# Pseudomonas aeruginosa cysI (Sulfite reductase) [Q9I2Q7]

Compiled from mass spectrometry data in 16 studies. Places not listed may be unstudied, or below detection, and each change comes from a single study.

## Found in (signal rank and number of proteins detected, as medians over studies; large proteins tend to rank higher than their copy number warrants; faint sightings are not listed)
• cultured cells (Pseudomonas aeruginosa with Pseudomonas phage WCHPA-P1): rank 200 of 3400 (1 study)
• pellicle biofilm: rank 190 of 1800 (1 study)
• cultured cells (Pseudomonas aeruginosa with Pseudomonas phage phiKZ): rank 370 of 3000 (2 studies, 280 to 450)
• cultured cells: rank 630 of 2800 (12 studies, middle half 470 to 700)
• intracellular in epithelial cells (Pseudomonas aeruginosa with Homo sapiens): rank 940 of 4200 (1 study)

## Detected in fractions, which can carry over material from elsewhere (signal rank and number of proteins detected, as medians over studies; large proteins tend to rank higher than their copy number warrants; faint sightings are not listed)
• cultured cells, polyphosphate granule-enriched pellet: rank 120 of 720 (1 study)
• cultured cells, soluble fraction: rank 280 of 2200 (1 study)
• cultured cells, cell surface: rank 210 of 930 (1 study)

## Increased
• Pseudomonas aeruginosa UCBPP-PA14 cells in MOPS minimal medium; transition to carbon starvation (immediately after switch) vs 48 h nitrogen starvation: 2.1x (n=4)
• Pseudomonas aeruginosa UCBPP-PA14 cells in MOPS minimal medium; 24 h carbon starvation (after nitrogen starvation) vs 48 h nitrogen starvation: 1.6x (n=4)
• Pseudomonas aeruginosa UCBPP-PA14 cells in MOPS minimal medium; nutrient-replete growth vs 48 h nitrogen starvation: 13x (n=4)